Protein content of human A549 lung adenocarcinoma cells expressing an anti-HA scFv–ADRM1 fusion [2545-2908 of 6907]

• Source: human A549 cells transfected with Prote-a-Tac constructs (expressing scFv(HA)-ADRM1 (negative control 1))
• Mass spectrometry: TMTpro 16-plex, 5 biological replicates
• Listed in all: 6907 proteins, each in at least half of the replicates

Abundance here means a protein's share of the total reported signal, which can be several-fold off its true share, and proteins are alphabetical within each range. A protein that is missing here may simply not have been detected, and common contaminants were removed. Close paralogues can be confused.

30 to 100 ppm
• AACS, Acetoacetyl-CoA synthetase [Q86V21]
• AAMP, Angio-associated migratory cell protein [Q13685]
• ABCG2, Broad substrate specificity ATP-binding cassette transporter ABCG2 [Q9UNQ0]
• ACSF3, Malonate--CoA ligase ACSF3, mitochondrial [Q4G176]
• ADI1, Acireductone dioxygenase [Q9BV57]
• AFAP1L2, Actin filament-associated protein 1-like 2 [Q8N4X5]
• AFG2B, ATPase family gene 2 protein homolog B [Q9BVQ7]
• AGRN, Agrin [O00468]
• AKAP1, A-kinase anchor protein 1, mitochondrial [Q92667]
• AKT2, RAC-beta serine/threonine-protein kinase [P31751]
• ALDH16A1, Aldehyde dehydrogenase family 16 member A1 [Q8IZ83]
• ALKBH5, RNA demethylase ALKBH5 [Q6P6C2]
• ANAPC7, Anaphase-promoting complex subunit 7 [Q9UJX3]
• ANO6, Anoctamin-6 [Q4KMQ2]
• ANP32E, Acidic leucine-rich nuclear phosphoprotein 32 family member E [Q9BTT0]
• AP1S1, AP-1 complex subunit sigma-1A [P61966]
• APPL1, DCC-interacting protein 13-alpha [Q9UKG1]
• ARHGEF12, Rho guanine nucleotide exchange factor 12 [Q9NZN5]
• ARID1B, AT-rich interactive domain-containing protein 1B [Q8NFD5]
• ARID2, AT-rich interactive domain-containing protein 2 [Q68CP9]
• ARL2, ADP-ribosylation factor-like protein 2 [P36404]
• ARL3, ADP-ribosylation factor-like protein 3 [P36405]
• ARMC1, Armadillo repeat-containing protein 1 [Q9NVT9]
• AS3MT, Arsenite methyltransferase [Q9HBK9]
• ATAD5, ATPase family AAA domain-containing protein 5 [Q96QE3]
• ATG16L1, Autophagy-related protein 16-1 [Q676U5]
• ATG3, Ubiquitin-like-conjugating enzyme ATG3 [Q9NT62]
• ATL2, Atlastin-2 [Q8NHH9]
• ATM, Serine-protein kinase ATM [Q13315]
• ATP5F1D, ATP synthase F(1) complex subunit delta, mitochondrial [P30049]
• ATP5IF1, ATPase inhibitor, mitochondrial [Q9UII2]
• ATP5MF, ATP synthase F(0) complex subunit f, mitochondrial [P56134]
• AURKA, Aurora kinase A [O14965]
• BAIAP2, BAR/IMD domain-containing adapter protein 2 [Q9UQB8]
• BAZ2A, Bromodomain adjacent to zinc finger domain protein 2A [Q9UIF9]
• BCKDHA, 2-oxoisovalerate dehydrogenase subunit alpha, mitochondrial [P12694]
• BCL2L13, Bcl-2-like protein 13 [Q9BXK5]
• BOLA2, BolA-like protein 2 [Q9H3K6]
• BPNT2, Golgi-resident adenosine 3',5'-bisphosphate 3'-phosphatase [Q9NX62]
• C2orf49, Ashwin [Q9BVC5]
• CA2, Carbonic anhydrase 2 [P00918]
• CCDC137, Coiled-coil domain-containing protein 137 [Q6PK04]
• CCDC51, Mitochondrial potassium channel [Q96ER9]
• CCNT1, Cyclin-T1 [O60563]
• CCS, Copper chaperone for superoxide dismutase [O14618]
• CD109, CD109 antigen [Q6YHK3]
• CD9, CD9 antigen [P21926]
• CDC16, Cell division cycle protein 16 homolog [Q13042]
• CDK5, Cyclin-dependent kinase 5 [Q00535]
• CDK5RAP1, Mitochondrial tRNA methylthiotransferase CDK5RAP1 [Q96SZ6]
• CDK7, Cyclin-dependent kinase 7 [P50613]
• CEP55, Centrosomal protein of 55 kDa [Q53EZ4]
• CFDP1, Craniofacial development protein 1 [Q9UEE9]
• CGN, Cingulin [Q9P2M7]
• CHMP2A, Charged multivesicular body protein 2a [O43633]
• CHMP3, Charged multivesicular body protein 3 [Q9Y3E7]
• CISD2, CDGSH iron-sulfur domain-containing protein 2 [Q8N5K1]
• CKS1B, Cyclin-dependent kinases regulatory subunit 1 [P61024]
• CLPP, ATP-dependent Clp protease proteolytic subunit, mitochondrial [Q16740]
• CMAS, N-acylneuraminate cytidylyltransferase [Q8NFW8]
• CMBL, Carboxymethylenebutenolidase homolog [Q96DG6]
• CNTN1, Contactin-1 [Q12860]
• COG4, Conserved oligomeric Golgi complex subunit 4 [Q9H9E3]
• COMT, Catechol O-methyltransferase [P21964]
• COPS8, COP9 signalosome complex subunit 8 [Q99627]
• COX7A2L, Cytochrome c oxidase subunit 7A2-like, mitochondrial [O14548]
• CRLF3, Cytokine receptor-like factor 3 [Q8IUI8]
• CRTAP, Cartilage-associated protein [O75718]
• CWC15, Spliceosome-associated protein CWC15 homolog [Q9P013]
• CYB5A, Cytochrome b5 [P00167]
• CYBC1, Cytochrome b-245 chaperone 1 [Q9BQA9]
• DAB2, Disabled homolog 2 [P98082]
• DCK, Deoxycytidine kinase [P27707]
• DDX31, ATP-dependent DNA helicase DDX31 [Q9H8H2]
• DDX39A, ATP-dependent RNA helicase DDX39A [O00148]
• DDX51, ATP-dependent RNA helicase DDX51 [Q8N8A6]
• DHODH, Dihydroorotate dehydrogenase (quinone), mitochondrial [Q02127]
• DICER1, Endoribonuclease Dicer [Q9UPY3]
• DLG5, Disks large homolog 5 [Q8TDM6]
• DNMBP, Dynamin-binding protein [Q6XZF7]
• DPF2, Zinc finger protein ubi-d4 [Q92785]
• DPYSL4, Dihydropyrimidinase-related protein 4 [O14531]
• DYNC2H1, Cytoplasmic dynein 2 heavy chain 1 [Q8NCM8]
• ECT2, Protein ECT2 [Q9H8V3]
• EIF2B2, Translation initiation factor eIF2B subunit beta [P49770]
• ELOA, Elongin-A [Q14241]
• EMC3, ER membrane protein complex subunit 3 [Q9P0I2]
• EXOSC6, Exosome complex component MTR3 [Q5RKV6]
• F11R, Junctional adhesion molecule A [Q9Y624]
• FADS1, Acyl-CoA (8-3)-desaturase [O60427]
• FAHD2A, Oxaloacetate tautomerase FAHD2A, mitochondrial [Q96GK7]
• FAM107B, Protein FAM107B [Q9H098]
• FAM114A1, Protein NOXP20 [Q8IWE2]
• FAM162A, Protein FAM162A [Q96A26]
• FARP1, FERM, ARHGEF and pleckstrin domain-containing protein 1 [Q9Y4F1]
• FIBP, Acidic fibroblast growth factor intracellular-binding protein [O43427]
• FN3KRP, Ketosamine-3-kinase [Q9HA64]
• FNDC3B, Fibronectin type III domain-containing protein 3B [Q53EP0]
• FOXRED1, FAD-dependent oxidoreductase domain-containing protein 1 [Q96CU9]
• FRYL, Protein furry homolog-like [O94915]
• GALE, UDP-glucose 4-epimerase [Q14376]
• GBA1, Lysosomal acid glucosylceramidase [P04062]
• GCFC2, Intron Large complex component GCFC2 [P16383]
• GMFB, Glia maturation factor beta [P60983]
• GMPR2, GMP reductase 2 [Q9P2T1]
• GNAQ, Guanine nucleotide-binding protein G(q) subunit alpha [P50148]
• GOLM1, Golgi membrane protein 1 [Q8NBJ4]
• GOLM2, Protein GOLM2 [Q6P4E1]
• GPHN, Gephyrin [Q9NQX3]
• GPX8, Probable glutathione peroxidase 8 [Q8TED1]
• GRAMD1A, Protein Aster-A [Q96CP6]
• GSTZ1, Maleylacetoacetate isomerase [O43708]
• GTF2B, Transcription initiation factor IIB [Q00403]
• GTF3C5, General transcription factor 3C polypeptide 5 [Q9Y5Q8]
• HACL1, 2-hydroxyacyl-CoA lyase 1 [Q9UJ83]
• HDDC2, 5'-deoxynucleotidase HDDC2 [Q7Z4H3]
• HECTD3, E3 ubiquitin-protein ligase HECTD3 [Q5T447]
• HERC2, E3 ubiquitin-protein ligase HERC2 [O95714]
• HLA-A, HLA class I histocompatibility antigen, A alpha chain [P04439]
• HLA-B, HLA class I histocompatibility antigen, B alpha chain [P01889]
• HMGN3, High mobility group nucleosome-binding domain-containing protein 3 [Q15651]
• HNRNPH2, Heterogeneous nuclear ribonucleoprotein H2 [P55795]
• HS1BP3, HCLS1-binding protein 3 [Q53T59]
• HSPA13, Heat shock 70 kDa protein 13 [P48723]
• HYPK, Huntingtin-interacting protein K [Q9NX55]
• IFT27, Intraflagellar transport protein 27 homolog [Q9BW83]
• IFT74, Intraflagellar transport protein 74 homolog [Q96LB3]
• IKBKG, NF-kappa-B essential modulator [Q9Y6K9]
• ILVBL, 2-hydroxyacyl-CoA lyase 2 [A1L0T0]
• IMP3, U3 small nucleolar ribonucleoprotein protein IMP3 [Q9NV31]
• IMUP, Immortalization up-regulated protein [Q9GZP8]
• INTS3, Integrator complex subunit 3 [Q68E01]
• IPO11, Importin-11 [Q9UI26]
• IREB2, Iron-responsive element-binding protein 2 [P48200]
• IRF2BP1, Interferon regulatory factor 2-binding protein 1 [Q8IU81]
• IRF2BP2, Interferon regulatory factor 2-binding protein 2 [Q7Z5L9]
• IRF2BPL, Probable E3 ubiquitin-protein ligase IRF2BPL [Q9H1B7]
• ISOC1, Isochorismatase domain-containing protein 1 [Q96CN7]
• IWS1, Protein IWS1 homolog [Q96ST2]
• JMJD6, Bifunctional arginine demethylase and lysyl-hydroxylase JMJD6 [Q6NYC1]
• KCTD15, BTB/POZ domain-containing protein KCTD15 [Q96SI1]
• KIF14, Kinesin-like protein KIF14 [Q15058]
• KIF20B, Kinesin-like protein KIF20B [Q96Q89]
• KIF3A, Kinesin-like protein KIF3A [Q9Y496]
• KMT2A, Histone-lysine N-methyltransferase 2A [Q03164]
• KPNA6, Importin subunit alpha-7 [O60684]
• KYAT3, Kynurenine--oxoglutarate transaminase 3 [Q6YP21]
• LANCL1, Glutathione S-transferase LANCL1 [O43813]
• LEO1, RNA polymerase-associated protein LEO1 [Q8WVC0]
• LGALS3, Galectin-3 [P17931]
• LGALS8, Galectin-8 [O00214]
• LIN7C, Protein lin-7 homolog C [Q9NUP9]
• LRWD1, Leucine-rich repeat and WD repeat-containing protein 1 [Q9UFC0]
• LSM2, U6 snRNA-associated Sm-like protein LSm2 [Q9Y333]
• LSS, Lanosterol synthase [P48449]
• LZIC, Protein LZIC [Q8WZA0]
• MAD2L1, Mitotic spindle assembly checkpoint protein MAD2A [Q13257]
• MAP1A, Microtubule-associated protein 1A [P78559]
• MAP2K3, Dual specificity mitogen-activated protein kinase kinase 3 [P46734]
• MAP2K4, Dual specificity mitogen-activated protein kinase kinase 4 [P45985]
• MAP4K5, Mitogen-activated protein kinase kinase kinase kinase 5 [Q9Y4K4]
• MARCKSL1, MARCKS-related protein [P49006]
• MARK3, MAP/microtubule affinity-regulating kinase 3 [P27448]
• MAVS, Mitochondrial antiviral-signaling protein [Q7Z434]
• MCMBP, Mini-chromosome maintenance complex-binding protein [Q9BTE3]
• MED17, Mediator of RNA polymerase II transcription subunit 17 [Q9NVC6]
• MFF, Mitochondrial fission factor [Q9GZY8]
• MOB1B, MOB kinase activator 1B [Q7L9L4]
• MPHOSPH8, M-phase phosphoprotein 8 [Q99549]
• MRI1, Methylthioribose-1-phosphate isomerase [Q9BV20]
• MRPL12, Large ribosomal subunit protein bL12m [P52815]
• MRPL17, Large ribosomal subunit protein bL17m [Q9NRX2]
• MRPL40, Large ribosomal subunit protein mL40 [Q9NQ50]
• MRPL41, Large ribosomal subunit protein mL41 [Q8IXM3]
• MRPL43, Large ribosomal subunit protein mL43 [Q8N983]
• MRPL49, Large ribosomal subunit protein mL49 [Q13405]
• MRPS10, Small ribosomal subunit protein uS10m [P82664]
• MRPS18B, Small ribosomal subunit protein mS40 [Q9Y676]
• MRPS26, Small ribosomal subunit protein mS26 [Q9BYN8]
• MSI2, RNA-binding protein Musashi homolog 2 [Q96DH6]
• MTPAP, Poly(A) RNA polymerase, mitochondrial [Q9NVV4]
• MTX2, Metaxin-2 [O75431]
• NAPG, Gamma-soluble NSF attachment protein [Q99747]
• NCOA3, Nuclear receptor coactivator 3 [Q9Y6Q9]
• NDC1, Nucleoporin NDC1 [Q9BTX1]
• NDUFA7, NADH dehydrogenase [ubiquinone] 1 alpha subcomplex subunit 7 [O95182]
• NDUFAF4, NADH dehydrogenase [ubiquinone] 1 alpha subcomplex assembly factor 4 [Q9P032]
• NDUFAF7, Protein arginine methyltransferase NDUFAF7, mitochondrial [Q7L592]
• NDUFB6, NADH dehydrogenase [ubiquinone] 1 beta subcomplex subunit 6 [O95139]
• NDUFC2, NADH dehydrogenase [ubiquinone] 1 subunit C2 [O95298]
• NDUFS7, NADH dehydrogenase [ubiquinone] iron-sulfur protein 7, mitochondrial [O75251]
• NEDD4, E3 ubiquitin-protein ligase NEDD4 [P46934]
• NHERF2, Na(+)/H(+) exchange regulatory cofactor NHE-RF2 [Q15599]
• NIF3L1, NIF3-like protein 1 [Q9GZT8]
• NIPSNAP2, Protein NipSnap homolog 2 [O75323]
• NOB1, RNA-binding protein NOB1 [Q9ULX3]
• NQO2, Ribosyldihydronicotinamide dehydrogenase [quinone] [P16083]
• NRBP1, Nuclear receptor-binding protein [Q9UHY1]
• NUDCD3, NudC domain-containing protein 3 [Q8IVD9]
• NUF2, Kinetochore protein Nuf2 [Q9BZD4]
• NUP58, Nucleoporin p58/p45 [Q9BVL2]
• NXN, Nucleoredoxin [Q6DKJ4]
• P3H1, Prolyl 3-hydroxylase 1 [Q32P28]
• P3H2, Prolyl 3-hydroxylase 2 [Q8IVL5]
• PAK1IP1, p21-activated protein kinase-interacting protein 1 [Q9NWT1]
• PALS1, Protein PALS1 [Q8N3R9]
• PARP12, Protein mono-ADP-ribosyltransferase PARP12 [Q9H0J9]
• PCCA, Propionyl-CoA carboxylase alpha chain, mitochondrial [P05165]
• PCYT1A, Choline-phosphate cytidylyltransferase A [P49585]
• PDCD2L, Programmed cell death protein 2-like [Q9BRP1]
• PDHX, Pyruvate dehydrogenase protein X component, mitochondrial [O00330]
• PDIA5, Protein disulfide-isomerase A5 [Q14554]
• PDPR, Pyruvate dehydrogenase phosphatase regulatory subunit, mitochondrial [Q8NCN5]
• PEA15, Astrocytic phosphoprotein PEA-15 [Q15121]
• PEX14, Peroxisomal membrane protein PEX14 [O75381]
• PFDN1, Prefoldin subunit 1 [O60925]
• PHF14, PHD finger protein 14 [O94880]
• PI4KA, Phosphatidylinositol 4-kinase alpha [P42356]
• PINX1, PIN2/TERF1-interacting telomerase inhibitor 1 [Q96BK5]
• PLA2G4A, Cytosolic phospholipase A2 [P47712]
• PLD3, 5'-3' exonuclease PLD3 [Q8IV08]
• PLEKHA6, Pleckstrin homology domain-containing family A member 6 [Q9Y2H5]
• PNPO, Pyridoxine-5'-phosphate oxidase [Q9NVS9]
• POFUT1, GDP-fucose protein O-fucosyltransferase 1 [Q9H488]
• POLE3, DNA polymerase epsilon subunit 3 [Q9NRF9]
• PON3, Serum paraoxonase/lactonase 3 [Q15166]
• PPIH, Peptidyl-prolyl cis-trans isomerase H [O43447]
• PPL, Periplakin [O60437]
• PPM1F, Protein phosphatase 1F [P49593]
• PPP1CA, Serine/threonine-protein phosphatase PP1-alpha catalytic subunit [P62136]
• PPP1R2, Protein phosphatase inhibitor 2 [P41236]
• PPP1R8, Nuclear inhibitor of protein phosphatase 1 [Q12972]
• PPP4C, Serine/threonine-protein phosphatase 4 catalytic subunit [P60510]
• PPP4R1, Serine/threonine-protein phosphatase 4 regulatory subunit 1 [Q8TF05]
• PPWD1, Peptidylprolyl isomerase domain and WD repeat-containing protein 1 [Q96BP3]
• PQBP1, Polyglutamine-binding protein 1 [O60828]
• PRDX2, Peroxiredoxin-2 [P32119]
• PREB, Guanine nucleotide-exchange factor SEC12 [Q9HCU5]
• PREPL, Prolyl endopeptidase-like [Q4J6C6]
• PRPS2, Ribose-phosphate pyrophosphokinase 2 [P11908]
• PRRC1, Protein PRRC1 [Q96M27]
• PSAP, Prosaposin [P07602]
• PSMD9, 26S proteasome non-ATPase regulatory subunit 9 [O00233]
• PSMG1, Proteasome assembly chaperone 1 [O95456]
• PTGFRN, Prostaglandin F2 receptor negative regulator [Q9P2B2]
• PTGR2, Prostaglandin reductase 2 [Q8N8N7]
• PTPRJ, Receptor-type tyrosine-protein phosphatase eta [Q12913]
• PURA, Transcriptional activator protein Pur-alpha [Q00577]
• PYCR2, Pyrroline-5-carboxylate reductase 2 [Q96C36]
• QKI, KH domain-containing RNA-binding protein QKI [Q96PU8]
• QSER1, Glutamine and serine-rich protein 1 [Q2KHR3]
• QSOX2, Sulfhydryl oxidase 2 [Q6ZRP7]
• RAB11FIP1, Rab11 family-interacting protein 1 [Q6WKZ4]
• RAB35, Ras-related protein Rab-35 [Q15286]
• RAB5A, Ras-related protein Rab-5A [P20339]
• RALA, Ras-related protein Ral-A [P11233]
• RALGAPB, Ral GTPase-activating protein subunit beta [Q86X10]
• RANBP3, Ran-binding protein 3 [Q9H6Z4]
• RAP1GDS1, Rap1 GTPase-GDP dissociation stimulator 1 [P52306]
• RASA1, Ras GTPase-activating protein 1 [P20936]
• RASSF2, Ras association domain-containing protein 2 [P50749]
• RBM47, RNA-binding protein 47 [A0AV96]
• RBM6, RNA-binding protein 6 [P78332]
• RDH11, Retinol dehydrogenase 11 [Q8TC12]
• RDH14, Retinol dehydrogenase 14 [Q9HBH5]
• RECQL5, ATP-dependent DNA helicase Q5 [O94762]
• RIDA, 2-iminobutanoate/2-iminopropanoate deaminase [P52758]
• RIOX2, Ribosomal oxygenase 2 [Q8IUF8]
• RMDN1, Regulator of microtubule dynamics protein 1 [Q96DB5]
• RNASEH2B, Ribonuclease H2 subunit B [Q5TBB1]
• RPA2, Replication protein A 32 kDa subunit [P15927]
• RPLP1, Large ribosomal subunit protein P1 [P05386]
• RPUSD3, Mitochondrial mRNA pseudouridine synthase RPUSD3 [Q6P087]
• RRP7A, Ribosomal RNA-processing protein 7 homolog A [Q9Y3A4]
• RTF1, RNA polymerase-associated protein RTF1 homolog [Q92541]
• RTN4IP1, NAD(P)H oxidoreductase RTN4IP1, mitochondrial [Q8WWV3]
• SAP30BP, SAP30-binding protein [Q9UHR5]
• SCAF4, SR-related and CTD-associated factor 4 [O95104]
• SCAF8, SR-related and CTD-associated factor 8 [Q9UPN6]
• SCAMP1, Secretory carrier-associated membrane protein 1 [O15126]
• SCAMP2, Secretory carrier-associated membrane protein 2 [O15127]
• SCARB1, Scavenger receptor class B member 1 [Q8WTV0]
• SCCPDH, Saccharopine dehydrogenase-like oxidoreductase [Q8NBX0]
• SEC13, Protein SEC13 homolog [P55735]
• SEPTIN8, Septin-8 [Q92599]
• SF3A2, Splicing factor 3A subunit 2 [Q15428]
• SGTA, Small glutamine-rich tetratricopeptide repeat-containing protein alpha [O43765]
• SH3BP4, SH3 domain-binding protein 4 [Q9P0V3]
• SH3GL1, Endophilin-A2 [Q99961]
• SHANK2, SH3 and multiple ankyrin repeat domains protein 2 [Q9UPX8]
• SIRPA, Tyrosine-protein phosphatase non-receptor type substrate 1 [P78324]
• SLC25A4, ADP/ATP translocase 1 [P12235]
• SLC27A4, Long-chain fatty acid transport protein 4 [Q6P1M0]
• SLC29A1, Equilibrative nucleoside transporter 1 [Q99808]
• SMAD3, Mothers against decapentaplegic homolog 3 [P84022]
• SMNDC1, Survival of motor neuron-related-splicing factor 30 [O75940]
• SNRPF, Small nuclear ribonucleoprotein F [P62306]
• SORBS3, Vinexin [O60504]
• SP110, Sp110 nuclear body protein [Q9HB58]
• SPAG7, Sperm-associated antigen 7 [O75391]
• SPECC1L, Cytospin-A [Q69YQ0]
• SPG7, Mitochondrial inner membrane m-AAA protease component paraplegin [Q9UQ90]
• SPRYD4, SPRY domain-containing protein 4 [Q8WW59]
• SRSF5, Serine/arginine-rich splicing factor 5 [Q13243]
• STAT5B, Signal transducer and activator of transcription 5B [P51692]
• STAT6, Signal transducer and activator of transcription 6 [P42226]
• STAU2, Double-stranded RNA-binding protein Staufen homolog 2 [Q9NUL3]
• STRN4, Striatin-4 [Q9NRL3]
• STUB1, E3 ubiquitin-protein ligase CHIP [Q9UNE7]
• STX4, Syntaxin-4 [Q12846]
• STX5, Syntaxin-5 [Q13190]
• SUMO1, Small ubiquitin-related modifier 1 [P63165]
• SUN2, SUN domain-containing protein 2 [Q9UH99]
• TACC3, Transforming acidic coiled-coil-containing protein 3 [Q9Y6A5]
• TACO1, Translational activator of cytochrome c oxidase 1 [Q9BSH4]
• TBC1D9B, TBC1 domain family member 9B [Q66K14]
• TIGAR, Fructose-2,6-bisphosphatase TIGAR [Q9NQ88]
• TLK2, Serine/threonine-protein kinase tousled-like 2 [Q86UE8]
• TM9SF4, Transmembrane 9 superfamily member 4 [Q92544]
• TMA7, Translation machinery-associated protein 7 [Q9Y2S6]
• TMEM109, Voltage-gated monoatomic cation channel TMEM109 [Q9BVC6]
• TMEM245, Transmembrane protein 245 [Q9H330]
• TOX4, TOX high mobility group box family member 4 [O94842]
• TPM2, Tropomyosin beta chain [P07951]
• TRANK1, TPR and ankyrin repeat-containing protein 1 [O15050]
• TRIM26, Tripartite motif-containing protein 26 [Q12899]
• TRIM32, E3 ubiquitin-protein ligase TRIM32 [Q13049]
• TRIM33, E3 ubiquitin-protein ligase TRIM33 [Q9UPN9]
• TRIM56, E3 ubiquitin-protein ligase TRIM56 [Q9BRZ2]
• TRIO, Triple functional domain protein [O75962]
• TRIOBP, TRIO and F-actin-binding protein [Q9H2D6]
• TTLL12, Tubulin--tyrosine ligase-like protein 12 [Q14166]
• TUT7, Terminal uridylyltransferase 7 [Q5VYS8]
• TYMS, Thymidylate synthase [P04818]
• U2AF1, Splicing factor U2AF 35 kDa subunit [Q01081]
• UBA3, NEDD8-activating enzyme E1 catalytic subunit [Q8TBC4]
• UBE2T, Ubiquitin-conjugating enzyme E2 T [Q9NPD8]
• UBE2Z, Ubiquitin-conjugating enzyme E2 Z [Q9H832]
• UBE4A, Ubiquitin conjugation factor E4 A [Q14139]
• UPP1, Uridine phosphorylase 1 [Q16831]
• UQCR10, Cytochrome b-c1 complex subunit 9 [Q9UDW1]
• VAC14, Protein VAC14 homolog [Q08AM6]
• VAMP7, Vesicle-associated membrane protein 7 [P51809]
• VPS36, Vacuolar protein-sorting-associated protein 36 [Q86VN1]
• VPS50, Syndetin [Q96JG6]
• VRK1, Serine/threonine-protein kinase VRK1 [Q99986]
• WASF2, Actin-binding protein WASF2 [Q9Y6W5]
• WDR46, WD repeat-containing protein 46 [O15213]
• WDR48, WD repeat-containing protein 48 [Q8TAF3]
• WDR77, Methylosome protein WDR77 [Q9BQA1]
• WFS1, Wolframin [O76024]
• WIPF2, WAS/WASL-interacting protein family member 2 [Q8TF74]
• XIAP, E3 ubiquitin-protein ligase XIAP [P98170]
• XPO4, Exportin-4 [Q9C0E2]
• YME1L1, ATP-dependent zinc metalloprotease YME1L1 [Q96TA2]
• YTHDF2, YTH domain-containing family protein 2 [Q9Y5A9]
• YY1, Transcriptional repressor protein YY1 [P25490]
• ZC3H7A, Zinc finger CCCH domain-containing protein 7A [Q8IWR0]
• ZDHHC5, Palmitoyltransferase ZDHHC5 [Q9C0B5]
• ZMAT2, Zinc finger matrin-type protein 2 [Q96NC0]
• ZNF592, Zinc finger protein 592 [Q92610]
• ZNF598, E3 ubiquitin-protein ligase ZNF598 [Q86UK7]
• ZNF609, Zinc finger protein 609 [O15014]
• ZNF800, Zinc finger protein 800 [Q2TB10]